Zymomonas mobilis ZMO0713 Ppx/GppA phosphatase

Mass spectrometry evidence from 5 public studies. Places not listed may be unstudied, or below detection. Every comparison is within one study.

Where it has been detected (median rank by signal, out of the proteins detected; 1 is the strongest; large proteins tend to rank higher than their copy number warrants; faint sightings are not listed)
cultured cells: #620 of 1500 (5 studies, 470 to 690)

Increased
extracellular fraction (culture supernatant) of Zymomonas mobilis ZM4 expressing Caulobacter crescentus glycosyl hydrolase GH3 | cellobiose-adapted growth vs glucose growth | 2.2x (n=3)

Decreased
Zymomonas mobilis ZM4 cultures grown anaerobically | 100% hydrolysate vs minimal medium | 1.5x (n=3)